## ZMO1944 (Transcriptional regulator, GntR family with aminotransferase domain) in Zymomonas mobilis

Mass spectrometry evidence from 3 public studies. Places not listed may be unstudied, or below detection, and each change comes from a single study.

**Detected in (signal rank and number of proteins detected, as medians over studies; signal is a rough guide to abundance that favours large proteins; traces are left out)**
  cultured cells: #860 of 1500 (2 studies, 710 to 1000)

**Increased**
  aerobic vs anaerobic growth, rich medium, growth phase, in Zymomonas mobilis ZM4 cells grown in rich medium with glucose: 2.2x (n=3)
  aerobic vs anaerobic growth, rich medium, stationary phase, in Zymomonas mobilis ZM4 cells grown in rich medium with glucose: 2.7x (n=3)
  50% hydrolysate vs minimal medium, in Zymomonas mobilis ZM4 cultures grown anaerobically: 1.8x (n=3)
  100% hydrolysate vs minimal medium, in Zymomonas mobilis ZM4 cultures grown anaerobically: 2x (n=3)